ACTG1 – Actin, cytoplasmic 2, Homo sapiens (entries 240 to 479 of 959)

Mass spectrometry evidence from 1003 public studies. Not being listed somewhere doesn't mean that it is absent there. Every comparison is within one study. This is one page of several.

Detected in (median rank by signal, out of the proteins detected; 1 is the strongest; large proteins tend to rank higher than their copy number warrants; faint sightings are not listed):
- Caco-2 cells  #4 of 4700 (4 studies, 1 to 310)
- blood outgrowth endothelial cells  #6 of 8300 (1 study)
- SW620 cells  #4 of 4700 (4 studies, 1 to 2200)
- glioma stem cells  #4 of 3600 (1 study)
- Merkel cell carcinoma xenograft tumor (Homo sapiens with Mus musculus)  #7 of 11000 (1 study)
- paraganglioma  #4 of 3500 (1 study)
- C3A cells  #4 of 3400 (1 study)
- skin fibroblasts  #4 of 4300 (8 studies, middle half 2 to 220)
- MIA PaCa-2 cells  #5 of 5100 (7 studies, 1 to 990)
- HAP1 cells  #6 of 7000 (5 studies, 1 to 4100)
- lung  #4 of 3100 (7 studies, 1 to 360)
- A549-hACE2 cells (Homo sapiens with Severe acute respiratory syndrome coronavirus 2)  #6 of 6700 (1 study)
- GP2d cells  #6 of 6200 (1 study)
- jejunal enterocytes  #6 of 6200 (1 study)
- RKO cells  #5 of 4200 (5 studies, 1 to 3100)
- prostate tumor xenograft  #3 of 1500 (1 study)
- gastric tumor tissue  #3 of 1500 (1 study)
- OCI-Ly1 cells  #7 of 7900 (1 study)
- KM12L4a cells  #6 of 5600 (1 study)
- SK-OV-3 cells  #5 of 3900 (4 studies, 3 to 240)
- K562 cells  #6 of 5600 (15 studies, middle half 4 to 640)
- dental plaque (microbial community with Homo sapiens)  #4 of 2500 (1 study)
- adrenal medulla  #4 of 2400 (1 study)
- HFE145 cells  #4 of 2400 (1 study)
- breast cell lines  #4 of 2300 (1 study)
- AMO-1 cells  #6 of 5300 (1 study)
- femoral artery  #5 of 3600 (1 study)
- HEK293T cells (Homo sapiens with Severe acute respiratory syndrome coronavirus 2)  #6 of 5200 (1 study)
- LN-18 cells  #4 of 2300 (1 study)
- MKN cells  #4 of 2200 (1 study)
- Tig120 fibroblasts  #5 of 3500 (1 study)
- A549-hACE2 cells  #7 of 6700 (1 study)
- teratoma  #5 of 3400 (1 study)
- MAST109 cells  #8 of 8700 (1 study)
- liver  #6 of 4900 (13 studies, middle half 3 to 7)
- colon organoids  #5 of 3300 (3 studies, 1 to 6)
- lung endothelial cells  #8 of 8500 (1 study)
- epiretinal membrane  #3 of 1200 (1 study)
- kidney organoids  #6 of 3800 (2 studies, 2 to 9)
- colon cancer cells  #7 of 6100 (1 study)
- HEK293 cells  #6 of 4400 (28 studies, middle half 2 to 180)
- mammary epithelial and breast cancer cell lines  #6 of 4300 (1 study)
- aortic endothelial cells  #8 of 6100 (2 studies, 2 to 13)
- gingival fibroblasts (Homo sapiens with Human alphaherpesvirus 1)  #7 of 5200 (1 study)
- jejunal enteroids  #8 of 6700 (1 study)
- colorectal tumor  #7 of 5100 (4 studies, 3 to 3500)
- PC-3 cells  #8 of 5800 (4 studies, 1 to 2200)
- gastric tumor tissue immune cells  #4 of 1600 (1 study)
- esophageal epithelium  #5 of 2500 (1 study)
- skeletal muscle myotubes  #6 of 3600 (1 study)
- HBLAK cells  #5 of 2400 (1 study)
- high-grade glioma  #6 of 3500 (2 studies, 5 to 7)
- 3D bone model  #6 of 3300 (1 study)
- retinal pigment epithelium  #9 of 7100 (1 study)
- C-33 A cells  #4 of 1400 (1 study)
- organotypic epidermis  #9 of 6700 (1 study)
- colorectal cancer organoids  #5 of 2100 (2 studies, 4 to 6)
- cardiac organoids  #9 of 6600 (1 study)
- CD8+ CAR-T cells  #9 of 6400 (1 study)
- air-liquid interface bronchial epithelial cultures (Homo sapiens with Rhinovirus C)  #5 of 1900 (1 study)
- visceral adipose tissue  #5 of 1900 (2 studies)
- thyroid  #5 of 1900 (1 study)
- MCF7 cells  #7 of 3700 (17 studies, middle half 3 to 44)
- MKN45 cells  #6 of 2400 (1 study)
- middle temporal gyrus  #7 of 3200 (1 study)
- endothelial cells  #4 of 1000 (1 study)
- subcutaneous adipose tissue  #6 of 2200 (3 studies, 5 to 13)
- dermal fibroblasts  #9 of 5000 (7 studies, 1 to 69)
- HepaRG cells  #6 of 2200 (3 studies, 6 to 1200)
- liver endothelial cells  #12 of 8400 (1 study)
- HLE-B3 cells  #9 of 4600 (1 study)
- Caki-2 cells  #4 of 910 (1 study)
- bile duct  #7 of 2800 (2 studies, 1 to 13)
- melanoma tumor  #7 of 2700 (1 study)
- ACH-3P cells  #7 of 2600 (1 study)
- RT-112 cells  #7 of 2600 (1 study)
- PEO1 cells  #11 of 6300 (1 study)
- spinal cord  #4 of 820 (1 study)
- sensorimotor cortex  #8 of 3200 (1 study)
- kidney endothelial cells  #13 of 8500 (1 study)
- HUVEC  #11 of 6000 (5 studies, 1 to 220)
- RPMI 8226 cells  #10 of 4900 (1 study)
- glomeruli  #5 of 1200 (4 studies, 1 to 2300)
- coronary artery endothelial cells  #8 of 3400 (2 studies, 1 to 16)
- hepatocytes  #10 of 4300 (4 studies, 9 to 11)
- peripheral blood mononuclear cells  #12 of 5900 (3 studies, 7 to 940)
- CD4+ T cells  #8 of 2300 (4 studies, 2 to 160)
- diffuse intrinsic pontine glioma cells  #8 of 2600 (1 study)
- UM-UC-3 cells  #9 of 3100 (1 study)
- KMS-34 cells  #11 of 4700 (1 study)
- abdominal aorta  #4 of 600 (1 study)
- cerebellar white matter  #5 of 890 (1 study)
- LNCaP cells  #10 of 3400 (3 studies, 7 to 790)
- subplate  #5 of 830 (1 study)
- A549 cells  #12 of 4700 (19 studies, middle half 4 to 120)
- SW1710 cells  #9 of 2500 (1 study)
- lateral ganglionic eminence  #5 of 770 (1 study)
- medial ganglionic eminence  #5 of 760 (1 study)
- KCNR cells  #17 of 8700 (1 study)
- A549 cells (Homo sapiens with Influenza A virus)  #16 of 7100 (4 studies, 1 to 110)
- A549 cells (Homo sapiens with Severe acute respiratory syndrome coronavirus 2)  #13 of 4500 (3 studies, 1 to 130)
- prostate  #10 of 2500 (3 studies, 2 to 21)
- striatum  #6 of 840 (1 study)
- NUGC-4 cells  #10 of 2300 (1 study)
- OV231 cells  #18 of 7200 (1 study)
- cerebellar cortex  #6 of 790 (1 study)
- intestine  #10 of 2200 (1 study)
- epidermal keratinocytes  #12 of 2900 (3 studies, 3 to 590)
- VM-Cub-1 cells  #11 of 2400 (1 study)
- HGEK-16 gingival keratinocytes (Homo sapiens with Aggregatibacter aphrophilus with Aggregatibacter actinomycetemcomitans)  #13 of 3300 (1 study)
- neural progenitor cells  #15 of 4400 (2 studies, 3 to 27)
- myotubes  #14 of 3700 (2 studies, 6 to 22)
- white matter  #10 of 1900 (2 studies, 2 to 18)
- dental pulp  #7 of 870 (1 study)
- nasal secretions  #9 of 1400 (1 study)
- dorsal subventricular zone  #7 of 770 (1 study)
- KKU-100 cells  #3 of 130 (1 study)
- breast  #10 of 1200 (3 studies, 6 to 71)
- HGEK-16 gingival keratinocytes (Homo sapiens with Aggregatibacter aphrophilus)  #17 of 3300 (1 study)
- ocular surface  #12 of 1600 (1 study)
- fibroblasts (Homo sapiens with Murine respirovirus)  #26 of 7300 (1 study)
- HaCaT cells  #14 of 2200 (6 studies, 1 to 4900)
- HGEK-16 gingival keratinocytes (Homo sapiens with Aggregatibacter actinomycetemcomitans)  #18 of 3300 (1 study)
- cervix  #7 of 460 (1 study)
- monocyte-derived macrophages  #25 of 5700 (7 studies, 1 to 960)
- skin  #14 of 1800 (7 studies, 4 to 810)
- BE(2)-C cells  #26 of 5400 (2 studies, 7 to 44)
- right atrial appendage  #23 of 3900 (1 study)
- C-28/I2 cells  #23 of 3800 (1 study)
- sputum  #17 of 1800 (3 studies, 15 to 53)
- amygdala  #17 of 1700 (1 study)
- SW1463 cells  #39 of 8600 (1 study)
- SH-SY5Y cells  #37 of 7500 (9 studies, middle half 10 to 1000)
- pluripotent stem cells  #33 of 5600 (1 study)
- cerebral cortex  #28 of 4200 (4 studies, 1 to 1400)
- cortical organoids  #26 of 3400 (3 studies, 1 to 540)
- OKF6/TERT1 cells  #29 of 4100 (1 study)
- tear fluid and conjunctival cells  #16 of 1100 (1 study)
- inner limiting membrane  #13 of 670 (1 study)
- lymph  #8 of 250 (1 study)
- RD cells  #44 of 7700 (2 studies, 5 to 84)
- PANC-1 cells  #37 of 5300 (7 studies, 1 to 3700)
- lung tumor  #34 of 4100 (4 studies, 1 to 300)
- MOLM-13 cells  #50 of 7600 (2 studies, 1 to 99)
- epidermis of skin equivalent  #36 of 3700 (1 study)
- sperm  #38 of 4000 (5 studies, 1 to 740)
- HT-29 cells  #58 of 9100 (3 studies, 25 to 190)
- esophagus  #28 of 2000 (2 studies, 6 to 49)
- temporal cortex  #45 of 5300 (1 study)
- MCF7-TR cells  #23 of 1300 (1 study)
- RC-K8 cells  #59 of 7800 (1 study)
- buccal epithelial cells  #15 of 440 (1 study)
- iPSC-derived astrocytes  #59 of 6800 (3 studies, 3 to 390)
- Jurkat cells  #43 of 3600 (8 studies, middle half 2 to 130)
- carotid atherosclerotic plaque  #49 of 4400 (1 study)
- saliva  #21 of 770 (9 studies, middle half 20 to 93)
- thoracic aorta  #63 of 6800 (1 study)
- epidermis  #24 of 1000 (2 studies, 7 to 42)
- retina  #36 of 2100 (1 study)
- HGEK-16 gingival keratinocytes  #44 of 3100 (1 study)
- peritoneum  #15 of 320 (1 study)
- iPSC-derived endothelial cells  #75 of 6700 (1 study)
- HFF-1 cells  #63 of 4700 (4 studies, 2 to 1900)
- iPSC-derived cardiomyocytes  #87 of 6500 (3 studies, 2 to 970)
- CD8+ T cells  #42 of 1300 (3 studies, 2 to 120)
- blood neutrophils  #76 of 4000 (4 studies, 3 to 120)
- BT-474 cells  #110 of 8000 (2 studies, 100 to 120)
- T24 cells  #67 of 3000 (3 studies, 1 to 350)
- soleus muscle  #98 of 5800 (1 study)
- right ventricle myocardium  #67 of 2600 (1 study)
- MCF10A cells  #74 of 3200 (7 studies, 1 to 3500)
- left ventricle myocardium  #72 of 2700 (3 studies, 2 to 510)
- tumor-associated macrophages  #100 of 4700 (2 studies, 44 to 160)
- outer annulus fibrosus  #59 of 1500 (1 study)
- PSN1 cells  #150 of 8900 (1 study)
- OCI cells  #86 of 2900 (1 study)
- blood  #50 of 950 (1 study)
- HFFF-TERT fibroblasts  #120 of 5700 (1 study)
- HFFF-TERT fibroblasts (Homo sapiens with Vaccinia virus)  #130 of 5800 (1 study)
- OVCAR-8 cells  #110 of 4100 (2 studies, 1 to 220)
- DLD-1 cells  #110 of 4200 (6 studies, 2 to 280)
- MNT-1 cells  #130 of 5800 (2 studies, 1 to 270)
- glioblastoma cells  #160 of 7200 (3 studies, 4 to 1400)
- SCC-25 cells  #110 of 3300 (1 study)
- Ramos cells  #150 of 5500 (4 studies, 1 to 600)
- left atrium  #150 of 5300 (1 study)
- gut microbiome (microbial community with Homo sapiens)  #58 of 790 (1 study)
- THP-1 macrophages (Homo sapiens with Vaccinia virus)  #190 of 7200 (1 study)
- carotid artery  #37 of 280 (1 study)
- Huh1 cells  #180 of 5900 (2 studies, 7 to 350)
- right atrium  #180 of 5200 (2 studies, 130 to 230)
- A1847 cells  #170 of 4400 (1 study)
- HepG2 cells  #200 of 6300 (12 studies, middle half 57 to 640)
- iPSC-derived neural cells  #240 of 8300 (1 study)
- HSC-6 cells  #150 of 3200 (1 study)
- semen  #94 of 1300 (2 studies, 26 to 160)
- SGBS preadipocytes  #140 of 2600 (1 study)
- inner annulus fibrosus  #91 of 970 (1 study)
- lung adenocarcinoma cells  #220 of 5600 (3 studies, 6 to 1600)
- peripheral blood AML blasts  #220 of 5500 (1 study)
- BJ-5ta cells  #250 of 6400 (1 study)
- HEK293T cells (Homo sapiens with Human immunodeficiency virus 2)  #89 of 820 (1 study)
- Huh7 cells (Homo sapiens with Poliovirus)  #130 of 1800 (1 study)
- germinal vesicle oocytes  #250 of 6000 (1 study)
- embryonic stem cells  #280 of 7200 (5 studies, 1 to 2300)
- JHOC-5 cells  #270 of 6900 (2 studies, 2 to 540)
- seminal plasma  #71 of 460 (2 studies, 36 to 110)
- nucleus pulposus  #98 of 830 (1 study)
- Huh7 cells (Homo sapiens with Dengue virus)  #140 of 1800 (1 study)
- NP/inner annulus fibrosus  #110 of 990 (1 study)
- 2-cell embryo  #270 of 6100 (1 study)
- NCI-H1650 cells  #210 of 3300 (1 study)
- Huh7 cells (Homo sapiens with Zika virus)  #150 of 1800 (1 study)
- amniotic fluid cells  #190 of 2700 (1 study)
- iPSC-derived neurons  #300 of 6600 (5 studies, 3 to 3500)
- DKFZ-BT40 cells  #280 of 5600 (1 study)
- SW480 cells  #310 of 6900 (5 studies, 1 to 2300)
- HPAC cells  #240 of 4100 (2 studies, 2 to 480)
- hair shaft  #64 of 280 (2 studies, 53 to 75)
- left ventricle  #280 of 5000 (5 studies, 110 to 980)
- HBEC3-KT cells  #270 of 4600 (1 study)
- U2OS cells  #280 of 4500 (15 studies, middle half 2 to 1200)
- AML blasts  #300 of 5000 (1 study)
- sural nerve  #130 of 920 (1 study)
- hTERT-BJ-5ta fibroblasts  #200 of 2300 (1 study)
- SK-BR-3 cells  #280 of 4500 (2 studies, 4 to 560)
- HEK293T cells (Homo sapiens with Human immunodeficiency virus 1)  #120 of 800 (1 study)
- Ewing sarcoma cells  #370 of 7300 (1 study)
- MO3.13 cells  #200 of 2000 (3 studies, 1 to 390)
- DKFZ-BT66 cells  #330 of 5700 (1 study)
- skeletal muscle fibers  #220 of 2400 (3 studies, 120 to 460)
- white blood cells  #200 of 2100 (2 studies, 2 to 410)
- dental calculus (microbial community with Homo sapiens)  #40 of 78 (3 studies, 14 to 56)
- primary hepatocytes  #320 of 4900 (3 studies, 22 to 610)
- KURAMOCHI cells  #320 of 5100 (1 study)
- tooth dentine  #51 of 120 (1 study)
- IMR-90 cells  #420 of 7500 (1 study)
- cholangiocytes  #420 of 7500 (1 study)
- blastocyst  #370 of 5800 (1 study)
- H226 cells  #280 of 3100 (1 study)